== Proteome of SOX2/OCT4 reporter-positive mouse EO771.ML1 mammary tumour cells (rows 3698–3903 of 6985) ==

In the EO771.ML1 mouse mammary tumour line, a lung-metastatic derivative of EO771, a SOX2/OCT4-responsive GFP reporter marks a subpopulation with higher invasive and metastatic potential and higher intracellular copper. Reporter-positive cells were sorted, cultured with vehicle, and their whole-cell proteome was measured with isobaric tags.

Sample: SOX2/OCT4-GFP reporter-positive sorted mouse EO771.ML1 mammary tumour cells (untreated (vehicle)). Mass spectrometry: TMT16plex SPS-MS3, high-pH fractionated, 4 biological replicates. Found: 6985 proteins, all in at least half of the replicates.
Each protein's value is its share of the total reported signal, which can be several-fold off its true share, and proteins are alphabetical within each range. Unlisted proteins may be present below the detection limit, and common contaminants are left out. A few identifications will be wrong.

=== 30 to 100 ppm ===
2310022B05Rik – Uncharacterized protein C1orf198 homolog
5730419I09Rik – C2 domain-containing protein 5
Aasdhppt – L-aminoadipate-semialdehyde dehydrogenase-phosphopantetheinyl transferase
Acadsb – Short/branched chain specific acyl-CoA dehydrogenase, mitochondrial
Ak6 – Adenylate kinase isoenzyme 6
Arfrp1 – ADP-ribosylation factor-related protein 1
Arhgef11 – Rho guanine nucleotide exchange factor (GEF) 11
Arih2 – RBR-type E3 ubiquitin transferase
Arl14ep – ARL14 effector protein
Atn1 – Atrophin-1
Atp11a – Phospholipid-transporting ATPase
Atp6v0a2 – V-type proton ATPase 116 kDa subunit a 2
Atpaf2 – ATP synthase mitochondrial F1 complex assembly factor 2
B3GNT2 – N-acetyllactosaminide beta-1,3-N-acetylglucosaminyltransferase 2
Bag1 – BAG family molecular chaperone regulator 1
Bcl2l13 – Bcl-2-like protein 13
Bnip3 – BCL2/adenovirus E1B 19 kDa protein-interacting protein 3
Bola2 – BolA-like protein 2
Bphl – AB hydrolase-1 domain-containing protein
Braf – Serine/threonine-protein kinase B-raf
Brap – BRCA1-associated protein
Brix1 – Ribosome biogenesis protein BRX1 homolog
Casp8 – Caspase 8, isoform CRA_a
Cd47 – Integrin-associated protein
Cdca5 – Sororin
Cdt1 – DNA replication factor Cdt1
Cenph – Centromere protein H
Cep43 – Centrosomal protein 43
Cers5 – Ceramide synthase 5
Chd1l – Chromodomain-helicase-DNA-binding protein 1-like
Chtf18 – CTF18, chromosome transmission fidelity factor 18 homolog (S. cerevisiae), isoform CRA_a
Commd3 – COMM domain-containing protein 3
Commd6 – COMM domain containing 6
Commd7 – Commd7 protein
Coq7 – 5-demethoxyubiquinone hydroxylase, mitochondrial
Coq9 – Ubiquinone biosynthesis protein COQ9, mitochondrial
Cox15 – Heme A synthase COX15
Dcaf7 – WD_REPEATS_REGION domain-containing protein
Degs1 – Sphingolipid delta(4)-desaturase DES1
Dgcr14 – Expressed sequence 2 embryonic lethal, isoform CRA_a
Dgke – Diacylglycerol kinase epsilon
Dmap1 – DNA methyltransferase 1-associated protein 1
Dnaaf10 – Dynein axonemal assembly factor 10
Dpy30 – Protein dpy-30 homolog
Ecd – Protein ecdysoneless homolog
Emc4 – ER membrane protein complex subunit 4
Enoph1 – Enolase-phosphatase E1
Eral1 – GTPase Era, mitochondrial
Fadd – FAS-associated death domain protein
Faf1 – FAS-associated factor 1
Fam118b – Protein FAM118B
Fam193a – Protein FAM193A
Fam83d – Protein FAM83D
Farp2 – FERM, ARHGEF and pleckstrin domain-containing protein 2
Fbxo22 – F-box only protein 22
Fbxw11 – F-box/WD repeat-containing protein 11
Fosl1 – BZIP domain-containing protein
Gcdh – Glutaryl-CoA dehydrogenase, mitochondrial
Gclm – Aldo_ket_red domain-containing protein
Ggct – Gamma-glutamylcyclotransferase
Ggps1 – Uncharacterized protein
Gins2 – DNA replication complex GINS protein PSF2
Gipc1 – PDZ domain-containing protein GIPC1
Git2 – ARF GTPase-activating protein GIT2
Glb1 – Glb1 protein
Gmfb – Glia maturation factor
Gmppa – NTP_transferase domain-containing protein
Golph3l – Golgi phosphoprotein 3-like
Gorasp2 – Golgi reassembly-stacking protein 2
Gpbp1 – Vasculin
Gpn1 – GPN-loop GTPase 1
Grhpr – Glyoxylate reductase/hydroxypyruvate reductase
H2-K1 – H-2 class I histocompatibility antigen, K-B alpha chain
H2-T23 – H-2 class I histocompatibility antigen, D-37 alpha chain
Hagh – Hydroxyacylglutathione hydrolase, mitochondrial
Haus4 – HAUS augmin-like complex subunit 4
Haus5 – HAUS augmin-like complex subunit 5
Hps3 – Hermansky-Pudlak syndrome 3 protein homolog
Hsd17b7 – 3-keto-steroid reductase/17-beta-hydroxysteroid dehydrogenase 7
Hspb8 – Heat shock protein beta-8
Iah1 – Isoamyl acetate-hydrolyzing esterase 1 homolog
Ifi203 – Interferon-activable protein 203
Ikbkg – NF-kappa-B essential modulator
Il2rg – Predicted gene 20489
Irf2bpl – Probable E3 ubiquitin-protein ligase IRF2BPL
Iws1 – Protein IWS1 homolog
Jade3 – Protein Jade-3
Kansl2 – KAT8 regulatory NSL complex subunit 2
Kdelr2 – ER lumen protein-retaining receptor 2
Klc2 – Kinesin light chain 2
Layn – Layilin
Lpgat1 – Lpgat1 protein
Lrp2 – Low-density lipoprotein receptor-related protein 2
Mapre2 – Microtubule-associated protein RP/EB family member 2
Mars2 – Methionine-tRNA synthetase 2 (Mitochondrial)
Mbd2 – Methyl-CpG-binding domain protein 2
Med4 – Mediator of RNA polymerase II transcription subunit 4
Micos10 – MICOS complex subunit Mic10
Minpp1 – Multiple inositol polyphosphate phosphatase 1
Mkrn2 – E3 ubiquitin-protein ligase makorin-2
Mlst8 – Target of rapamycin complex subunit LST8
Mospd2 – Motile sperm domain-containing protein 2
Mrpl19 – Large ribosomal subunit protein bL19m
Mrpl27 – Large ribosomal subunit protein bL27m
Mrpl55 – Large ribosomal subunit protein mL55
Mrrf – Ribosome-recycling factor, mitochondrial
Msi2 – RNA-binding protein Musashi homolog 2
Mtch1 – Mitochondrial carrier homolog 1
Mtif2 – Translation initiation factor IF-2, mitochondrial
Mvb12a – Multivesicular body subunit 12A
Myd88 – Myeloid differentiation primary response protein MyD88
Ndfip1 – NEDD4 family-interacting protein 1
Ndufa5 – NADH dehydrogenase [ubiquinone] 1 alpha subcomplex subunit 5
Ndufa8 – NADH dehydrogenase [ubiquinone] 1 alpha subcomplex subunit 8
Nfatc3 – Nuclear factor of activated T-cells c3 isoform IAL-Xa
Ngdn – Neuroguidin
Nkap – NF-kappa-B-activating protein
Nkiras2 – NF-kappa-B inhibitor-interacting Ras-like protein 2
Nom1 – Nucleolar MIF4G domain-containing protein 1
Nop53 – Ribosome biogenesis protein NOP53
Nptxr – Uncharacterized protein
Nsa2 – Ribosome biogenesis protein NSA2 homolog
Nt5c – 5'(3')-deoxyribonucleotidase, cytosolic type
Nudt13 – NAD(P)H pyrophosphatase NUDT13, mitochondrial
Nupl2 – Nucleoporin-like 2
Oasl2 – 2'-5'-oligoadenylate synthase-like protein 2
Odc1 – Ornithine decarboxylase
Osbpl11 – Oxysterol-binding protein
Otud6b – Deubiquitinase OTUD6B
Pacc1 – Proton-activated chloride channel
Pafah2 – Platelet-activating factor acetylhydrolase
Papd5 – Terminal nucleotidyltransferase 4B
Pbxip1 – Pre-B-cell leukemia transcription factor-interacting protein 1
Pcbp4 – Poly(rC)-binding protein 4
Pcid2 – Pcid2 protein
Pgls – 6-phosphogluconolactonase
Phpt1 – 14 kDa phosphohistidine phosphatase
Pigg – Phosphatidylinositol glycan anchor biosynthesis, class G
Pik3ca – Phosphatidylinositol 4,5-bisphosphate 3-kinase catalytic subunit alpha isoform
Pip4p2 – Type 2 phosphatidylinositol 4,5-bisphosphate 4-phosphatase
Pkp2 – Plakophilin-2
Pnkp – Bifunctional polynucleotide phosphatase/kinase
Pofut1 – GDP-fucose protein O-fucosyltransferase 1
Polr1f – DNA-directed RNA polymerase I subunit RPA43
Polr1g – DNA-directed RNA polymerase I subunit RPA34
Polr2e – Polr2e protein
Polr2h – DNA-directed RNA polymerases I, II, and III subunit RPABC3
Ppp1cb – Serine/threonine-protein phosphatase PP1-beta catalytic subunit
Ppp1r2 – Protein phosphatase inhibitor 2
Praf2 – PRA1 family protein 2
Prkab1 – Protein kinase, AMP-activated, beta 1 non-catalytic subunit, isoform CRA_b
Prorsd1 – Prolyl-tRNA synthetase associated domain-containing protein 1
Ptar1 – Protein prenyltransferase alpha subunit repeat-containing 1
Ptges2 – Prostaglandin E synthase 2
Ptk2b – Protein-tyrosine kinase 2-beta
Ptpn14 – Tyrosine-protein phosphatase non-receptor type 14
Rab22a – Ras-related protein Rab-22A
Raet1e – Retinoic acid early transcript 1E
Rasa1 – RAS p21 protein activator 1
Rbsn – Rabenosyn-5
Renbp – N-acylglucosamine 2-epimerase
Rexo4 – RNA exonuclease 4
Ripor1 – Rho family-interacting cell polarization regulator 1
Rnf113a1 – Ring finger protein 113A1
Rrp15 – RRP15-like protein
Rufy2 – RUN and FYVE domain-containing 2
S100a6 – Protein S100-A6
Sapcd2 – Suppressor APC domain-containing protein 2
Serpinf1 – Pigment epithelium-derived factor
Sh2b1 – SH2B adapter protein 1
Sipa1 – Signal-induced proliferation-associated protein 1
Ska2 – SKA complex subunit 2
Ska3 – SKA complex subunit 3
Slc1a5 – Amino acid transporter
Slc2a1 – Solute carrier family 2, facilitated glucose transporter member 1
Slc30a4 – Probable proton-coupled zinc antiporter SLC30A4
Slc7a5 – Uncharacterized protein
Smcr8 – Guanine nucleotide exchange protein SMCR8
Smg9 – Nonsense-mediated mRNA decay factor SMG9
Smyd5 – Protein-lysine N-trimethyltransferase SMYD5
Snx4 – Sorting nexin-4
Sp100 – Nuclear autoantigen Sp-100
Sqle – Squalene epoxidase
Srek1ip1 – Protein SREK1IP1
Srsf2 – RRM domain-containing protein
Syf2 – Pre-mRNA-splicing factor SYF2
Taf9 – Transcription initiation factor TFIID subunit 9
Tars2 – Threonine--tRNA ligase, mitochondrial
Tatdn1 – Deoxyribonuclease TATDN1
Terf2 – Telomeric repeat-binding factor
Tmem131 – Transmembrane protein 131
Tns3 – Tensin-3
Ttc39c – Tetratricopeptide repeat protein 39C
Txndc9 – Thioredoxin domain-containing protein 9
Ugcg – Ceramide glucosyltransferase
Vamp8 – Vesicle-associated membrane protein 8
Vps4a – Uncharacterized protein
Wars2 – Tryptophan--tRNA ligase, mitochondrial
Wdr73 – WD repeat-containing protein 73
Xrcc1 – Uncharacterized protein
Yars2 – Tyrosine--tRNA ligase, mitochondrial
Zeb2 – Zinc finger E-box-binding homeobox 2
Zfp106 – Zinc finger protein 106
Zfp36l2 – mRNA decay activator protein ZFP36L2
Zfp609 – Zinc finger protein 609
Znf592 – Zinc finger protein 592